Title: NDEL1 (Nuclear distribution protein nudE-like 1) in Gallus gallus [A0A452J826]

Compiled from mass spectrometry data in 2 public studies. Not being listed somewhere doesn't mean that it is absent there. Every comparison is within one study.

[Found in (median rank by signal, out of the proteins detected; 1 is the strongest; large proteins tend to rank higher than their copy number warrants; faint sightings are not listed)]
* brain — rank 2600 of 6300 (1 study)

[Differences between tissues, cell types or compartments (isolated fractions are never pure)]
* migrasomes (collagen) vs cell body — Gallus gallus embryo cells — 1.7x lower (n=3)
* migrasomes (trypsin) vs cell body — Gallus gallus embryo cells — 1.9x lower (n=2)